Endogenous peptides in mouse somatosensory cortex tissue

Primary somatosensory cortex (S1) was dissected from three mice and pooled. Naturally occurring peptides were extracted without any digestion enzyme, in three steps: water, then acidified acetone, then dilute formic acid. The peptides were identified by LC-MS/MS against the mouse proteome with no enzyme specificity. The tissue was analysed to build a library of cortical peptides, including fragments of neuropeptide prohormones, for targeted detection of neuropeptides in the extracellular fluid of the same region.

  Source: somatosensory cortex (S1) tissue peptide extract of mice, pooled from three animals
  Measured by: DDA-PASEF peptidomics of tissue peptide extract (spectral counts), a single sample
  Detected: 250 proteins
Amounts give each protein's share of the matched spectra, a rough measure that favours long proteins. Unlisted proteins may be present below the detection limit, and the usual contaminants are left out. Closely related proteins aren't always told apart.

rank	gene_name	protein	abundance (%)
1	Actb	Actin, cytoplasmic 1	9.4
2	Cox7c	Cytochrome c oxidase subunit 7C, mitochondrial	3.5
3	Tuba1a	Tubulin alpha-1A chain	2.7
4	Pgam1	Phosphoglycerate mutase 1	2.1
5	Cplx2	Complexin-2	2
6	Tubb5	Tubulin beta-5 chain	1.6
7	Tmsb4x	Thymosin beta-4	1.6
8	Hba	Hemoglobin subunit alpha	1.5
9	Cox8a	Cytochrome c oxidase subunit 8A, mitochondrial	1.4
10	Park7	Parkinson disease protein 7 homolog	1.4
11	Dpysl2	Dihydropyrimidinase-related protein 2	1.4
12	Rps27a	Ubiquitin-ribosomal protein eS31 fusion protein	1.3
13	Eno1	Alpha-enolase	1.2
14	Mbp	Myelin basic protein	1.2
15	Ppia	Peptidyl-prolyl cis-trans isomerase A	1.2
16	Ywhaz	14-3-3 protein zeta/delta	1.1
17	Hbb-bs	Beta-globin	1.1
18	Ca2	Carbonic anhydrase 2	1.1
19	Gapdh	Glyceraldehyde-3-phosphate dehydrogenase	1.1
20	Mif	Macrophage migration inhibitory factor	1
21	Vgf	Neurosecretory protein VGF	1
22	Cfl1	Cofilin-1	1
23	Uqcr11	Cytochrome b-c1 complex subunit 10	1
24	Ckb	Creatine kinase B-type	0.98
25	Ndufa4	Cytochrome c oxidase subunit NDUFA4	0.89
26	Mdh1	Malate dehydrogenase, cytoplasmic	0.89
27	Hspd1	60 kDa heat shock protein, mitochondrial	0.86
28	Atp6v1g1	V-type proton ATPase subunit G 1	0.86
29	Sncb	Beta-synuclein	0.86
30	Pkm	Pyruvate kinase PKM	0.86
31	Aldoa	Fructose-bisphosphate aldolase A	0.84
32	Ndufc1	NADH dehydrogenase [ubiquinone] 1 subunit C1, mitochondrial	0.75
33	Nrgn	Neurogranin	0.72
34	Slc1a2	Excitatory amino acid transporter 2	0.72
35	Got1	Aspartate aminotransferase, cytoplasmic	0.72
36	Glul	Glutamine synthetase	0.67
37	Mdh2	Malate dehydrogenase, mitochondrial	0.61
38	Atp6v1g2	V-type proton ATPase subunit G 2	0.61
39	Map1a	Microtubule-associated protein 1A	0.61
40	Tpi1	Triosephosphate isomerase	0.61
41	Etfa	Electron transfer flavoprotein subunit alpha, mitochondrial	0.59
42	Stmn1	Stathmin	0.59
43	Pebp1	Phosphatidylethanolamine-binding protein 1	0.59
44	Prdx6	Peroxiredoxin-6	0.59
45	Atp5mg	ATP synthase F(0) complex subunit g, mitochondrial	0.59
46	Gstm1	Glutathione S-transferase Mu 1	0.56
47	Pcp4	Calmodulin regulator protein PCP4	0.56
48	Aco2	Aconitate hydratase, mitochondrial	0.53
49	Mapt	Microtubule-associated protein tau	0.53
50	Tuba4a	Tubulin alpha-4A chain	0.53
51	Uchl1	Ubiquitin carboxyl-terminal hydrolase isozyme L1	0.5
52	Cox7a2	Cytochrome c oxidase subunit 7A2, mitochondrial	0.45
53	Ywhaq	14-3-3 protein theta	0.45
54	Snap25	Synaptosomal-associated protein 25	0.45
55	H2ac4	Histone H2A type 1-B	0.45
56	Phf24	PHD finger protein 24	0.42
57	Hsp90aa1	Heat shock protein HSP 90-alpha	0.42
58	Chgb	Secretogranin-1	0.42
59	Syn2	Synapsin-2	0.42
60	Cox6c	Cytochrome c oxidase subunit 6C	0.42
61	Ywhag	14-3-3 protein gamma	0.42
62	Cox7b	Cytochrome c oxidase subunit 7B, mitochondrial	0.42
63	Glud1	Glutamate dehydrogenase 1, mitochondrial	0.42
64	Atp6v1e1	V-type proton ATPase subunit E 1	0.39
65	Ppp3ca	Protein phosphatase 3 catalytic subunit alpha	0.39
66	Atp5f1b	ATP synthase F(1) complex catalytic subunit beta, mitochondrial	0.39
67	Cox6a1	Cytochrome c oxidase subunit 6A1, mitochondrial	0.39
68	Tppp	Tubulin polymerization-promoting protein	0.39
69	Ywhab	14-3-3 protein beta/alpha	0.36
70	Tkt	Transketolase	0.36
71	Map1b	Microtubule-associated protein 1B	0.36
72	Otub1	Ubiquitin thioesterase OTUB1	0.36
73	Snca	Alpha-synuclein	0.33
74	Sdcbp	Syntenin-1	0.33
75	Tmsb10	Thymosin beta-10	0.33
76	Atp5mk	ATP synthase F(0) complex subunit k, mitochondrial	0.33
77	Lbh	Protein LBH	0.33
78	Map4	Microtubule-associated protein 4	0.33
79	Pcmt1	Protein-L-isoaspartate(D-aspartate) O-methyltransferase	0.31
80	Hsp90ab1	Heat shock protein HSP 90-beta	0.31
81	Fh	Fumarate hydratase, mitochondrial	0.31
82	Camkv	CaM kinase-like vesicle-associated protein	0.31
83	Dbi	Acyl-CoA-binding protein	0.31
84	Ptma	Prothymosin alpha	0.31
85	Scg2	Secretogranin-2	0.28
86	Cbr1	Carbonyl reductase [NADPH] 1	0.28
87	Pgk1	Phosphoglycerate kinase 1	0.28
88	Tubb4a	Tubulin beta-4A chain	0.28
89	Ppp1r1b	Protein phosphatase 1 regulatory subunit 1B	0.28
90	Efhd2	EF-hand domain-containing protein D2	0.25
91	Ywhae	14-3-3 protein epsilon	0.25
92	Eif5a	Eukaryotic translation initiation factor 5A-1	0.25
93	Pvalb	Parvalbumin alpha	0.25
94	Ak4	Adenylate kinase 4, mitochondrial	0.25
95	Scoc	Short coiled-coil protein	0.25
96	Gstp1	Glutathione S-transferase P 1	0.25
97	Eno2	Gamma-enolase	0.25
98	Hint1	Adenosine 5'-monophosphoramidase HINT1	0.22
99	Spr	Sepiapterin reductase	0.22
100	Crtc1	CREB-regulated transcription coactivator 1	0.22
101	Rtn4	Reticulon-4	0.22
102	Atp5pd	ATP synthase peripheral stalk subunit d, mitochondrial	0.22
103	Akr1b1	Aldo-keto reductase family 1 member B1	0.22
104	Acat1	Acetyl-CoA acetyltransferase, mitochondrial	0.22
105	Cbln4	Cerebellin-4	0.22
106	Fus	RNA-binding protein FUS	0.22
107	Npy	Pro-neuropeptide Y	0.22
108	Alb	Albumin	0.22
109	Cplx1	Complexin-1	0.22
110	Penk	Proenkephalin-A	0.22
111	Aldoc	Fructose-bisphosphate aldolase C	0.22
112	Vim	Vimentin	0.22
113	Slc1a3	Excitatory amino acid transporter 1	0.22
114	Gdi1	Rab GDP dissociation inhibitor alpha	0.2
115	Pitpna	Phosphatidylinositol transfer protein alpha isoform	0.2
116	Pfn2	Profilin-2	0.2
117	Gpi	Glucose-6-phosphate isomerase	0.2
118	Atp5mj	ATP synthase F(0) complex subunit j, mitochondrial	0.2
119	H2bu2	H2B.U histone 2	0.2
120	Ak1	Adenylate kinase isoenzyme 1	0.2
121	Pfn1	Profilin-1	0.2
122	Ldha	L-lactate dehydrogenase A chain	0.2
123	Hdhd2	Haloacid dehalogenase-like hydrolase domain-containing protein 2	0.2
124	Ube2v1	Ubiquitin-conjugating enzyme E2 variant 1	0.2
125	Cct8	T-complex protein 1 subunit theta	0.2
126	Rps17	Small ribosomal subunit protein eS17	0.2
127	Eif4h	Eukaryotic translation initiation factor 4H	0.2
128	Uqcrq	Cytochrome b-c1 complex subunit 8	0.2
129	Dctn2	Dynactin subunit 2	0.2
130	Pcsk1n	ProSAAS	0.17
131	Atp6v1h	V-type proton ATPase subunit H	0.17
132	Atox1	Copper transport protein ATOX1	0.17
133	Ppid	Peptidyl-prolyl cis-trans isomerase D	0.17
134	Eif1b	Eukaryotic translation initiation factor 1b	0.17
135	Mpst	3-mercaptopyruvate sulfurtransferase	0.17
136	Tubb2a	Tubulin beta-2A chain	0.17
137	Oxct1	Succinyl-CoA:3-ketoacid coenzyme A transferase 1, mitochondrial	0.17
138	Snx3	Sorting nexin-3	0.17
139	Hspe1	10 kDa heat shock protein, mitochondrial	0.17
140	Capzb	F-actin-capping protein subunit beta	0.17
141	Cck	Cholecystokinin	0.17
142	Ppp1r7	Protein phosphatase 1 regulatory subunit 7	0.17
143	Cbln2	Cerebellin-2	0.17
144	Rtn1	Reticulon-1	0.17
145	Nefl	Neurofilament light polypeptide	0.17
146	Sh3bgrl	Adapter Sh3bgrl	0.17
147	Esd	S-formylglutathione hydrolase	0.17
148	Nt5c	5'(3')-deoxyribonucleotidase, cytosolic type	0.17
149	Idi1	Isopentenyl-diphosphate Delta-isomerase 1	0.14
150	Rtn3	Reticulon-3	0.14
151	Sec23ip	SEC23-interacting protein	0.14
152	Cnp	2',3'-cyclic-nucleotide 3'-phosphodiesterase	0.14
153	Ndufb1	NADH dehydrogenase [ubiquinone] 1 beta subcomplex subunit 1	0.14
154	Cox5b	Cytochrome c oxidase subunit 5B, mitochondrial	0.14
155	Aldh2	Aldehyde dehydrogenase, mitochondrial	0.14
156	Syn1	Synapsin-1	0.14
157	Arpp21	cAMP-regulated phosphoprotein 21	0.14
158	Dlst	Dihydrolipoyllysine-residue succinyltransferase component of 2-oxoglutarate dehydrogenase complex, mitochondrial	0.14
159	Cbr3	Carbonyl reductase [NADPH] 3	0.14
160	Akr1b10	aldose reductase	0.14
161	Cltb	Clathrin light chain B	0.14
162	Atp5f1a	ATP synthase F(1) complex subunit alpha, mitochondrial	0.14
163	P4hb	Protein disulfide-isomerase	0.14
164	Prrt2	Proline-rich transmembrane protein 2	0.14
165	Suclg1	Succinate--CoA ligase [ADP/GDP-forming] subunit alpha, mitochondrial	0.14
166	Gls	Glutaminase kidney isoform, mitochondrial	0.11
167	Pdia3	Protein disulfide-isomerase A3	0.11
168	Cldn11	Claudin-11	0.11
169	Eif1	Eukaryotic translation initiation factor 1	0.11
170	Idh2	Isocitrate dehydrogenase [NADP], mitochondrial	0.11
171	Atp6v1b2	V-type proton ATPase subunit B, brain isoform	0.11
172	Dynll1	Dynein light chain 1, cytoplasmic	0.11
173	Cops9	COP9 signalosome complex subunit 9	0.11
174	Cyria	CYFIP-related Rac1 interactor A	0.11
175	Gmfb	Glia maturation factor beta	0.11
176	Snx2	Sorting nexin-2	0.11
177	Serbp1	SERPINE1 mRNA-binding protein 1	0.11
178	Gltp	Glycolipid transfer protein	0.11
179	Hspa12a	Heat shock 70 kDa protein 12A	0.11
180	Rbx1	E3 ubiquitin-protein ligase RBX1	0.11
181	Acly	ATP-citrate synthase	0.11
182	Cfl2	Cofilin-2	0.11
183	Bin1	Myc box-dependent-interacting protein 1	0.11
184	Nudc	Nuclear migration protein nudC	0.11
185	Snx12	Sorting nexin-12	0.11
186	Sod2	Superoxide dismutase [Mn], mitochondrial	0.11
187	Aldh1a1	Aldehyde dehydrogenase 1A1	0.11
188	Fkbp1a	Peptidyl-prolyl cis-trans isomerase FKBP1A	0.11
189	Gpm6a	Neuronal membrane glycoprotein M6-a	0.11
190	Snap91	Clathrin coat assembly protein AP180	0.11
191	Cand1	Cullin-associated NEDD8-dissociated protein 1	0.11
192	Map6	Microtubule-associated protein 6	0.11
193	Pdhx	Pyruvate dehydrogenase protein X component, mitochondrial	0.11
194	Trim32	E3 ubiquitin-protein ligase TRIM32	0.11
195	Necap1	Adaptin ear-binding coat-associated protein 1	0.11
196	Tubb3	Tubulin beta-3 chain	0.11
197	Plin3	Perilipin-3	0.11
198	Smap	Small acidic protein	0.11
199	Ak3	GTP:AMP phosphotransferase AK3, mitochondrial	0.11
200	Gatd3	Glutamine amidotransferase-like class 1 domain-containing protein 3, mitochondrial	0.11
201	Hsph1	Heat shock protein 105 kDa	0.084
202	Atp5pf	ATP synthase peripheral stalk subunit F6, mitochondrial	0.084
203	Nme2	Nucleoside diphosphate kinase B	0.084
204	Abr	Active breakpoint cluster region-related protein	0.084
205	Gdi2	Rab GDP dissociation inhibitor beta	0.084
206	Pdxk	Pyridoxal kinase	0.084
207	Myh10	Myosin-10	0.084
208	Sh3gl2	Endophilin-A1	0.084
209	Acaa2	3-ketoacyl-CoA thiolase, mitochondrial	0.084
210	Oscp1	Protein OSCP1	0.084
211	Camk1d	Calcium/calmodulin-dependent protein kinase type 1D	0.084
212	Cltc	Clathrin heavy chain 1	0.084
213	Hspa9	Stress-70 protein, mitochondrial	0.084
214	Idh3g	Isocitrate dehydrogenase [NAD] subunit gamma 1, mitochondrial	0.084
215	H2aj	Histone H2A.J	0.084
216	Idh3b	Isocitrate dehydrogenase	0.084
217	Yars1	Tyrosine--tRNA ligase, cytoplasmic	0.084
218	Pcyt2	Ethanolamine-phosphate cytidylyltransferase	0.084
219	Gpr37l1	G-protein coupled receptor 37-like 1	0.084
220	St13	Hsc70-interacting protein	0.084
221	Ndufa3	NADH dehydrogenase [ubiquinone] 1 alpha subcomplex subunit 3	0.084
222	Acot13	Acyl-coenzyme A thioesterase 13	0.084
223	Arpc5l	Actin-related protein 2/3 complex subunit 5-like protein	0.084
224	Vapa	Vesicle-associated membrane protein-associated protein A	0.084
225	Eloc	Elongin-C	0.084
226	Hmgn2	Non-histone chromosomal protein HMG-17	0.084
227	Stam	Signal transducing adapter molecule 1	0.084
228	Ywhah	14-3-3 protein eta	0.084
229	Atp5f1e	ATP synthase F(1) complex subunit epsilon, mitochondrial	0.084
230	Arpc4	Actin-related protein 2/3 complex subunit 4	0.084
231	Ube2n	Ubiquitin-conjugating enzyme E2 N	0.084
232	Actr2	Actin-related protein 2	0.084
233	Mapk1	Mitogen-activated protein kinase 1	0.084
234	Sirpa	Tyrosine-protein phosphatase non-receptor type substrate 1	0.084
235	Ndufa2	NADH dehydrogenase [ubiquinone] 1 alpha subcomplex subunit 2	0.084
236	Ddah1	N(G),N(G)-dimethylarginine dimethylaminohydrolase 1	0.084
237	Eef1a1	Elongation factor 1-alpha 1	0.084
238	Tomm5	Mitochondrial import receptor subunit TOM5 homolog	0.084
239	Acta2	Actin, aortic smooth muscle	0.084
240	Crym	Ketimine reductase mu-crystallin	0.084
241	Atp5mf	ATP synthase F(0) complex subunit f, mitochondrial	0.084
242	Hspa1b	Heat shock 70 kDa protein 1B	0.084
243	Ctsd	Cathepsin D	0.084
244	Hspa5	Endoplasmic reticulum chaperone BiP	0.084
245	Serpina1b	Alpha-1-antitrypsin 1-2	0.084
246	Psmd7	26S proteasome non-ATPase regulatory subunit 7	0.084
247	Mt3	Metallothionein-3	0.084
248	Rab21	Ras-related protein Rab-21	0.084
249	Ran	GTP-binding nuclear protein Ran	0.084
250	Palm	Paralemmin-1	0.084

Much of the top of the list comes from fragments of abundant cytoskeletal, glycolytic and mitochondrial respiratory-chain proteins such as actin, tubulin, phosphoglycerate mutase and cytochrome c oxidase subunits. Alongside these are neuronal proteins such as complexin-2, beta-synuclein and neurogranin, and the neurosecretory precursor VGF. The values are each protein's percentage share of the spectra in a single pooled sample from three mice, so they are not amounts and there are no true replicates. Because these are endogenous peptides, a share reflects how many fragments a protein yields in the tissue and not simply its amount, and the hemoglobin chains likely come from blood retained in the dissected tissue.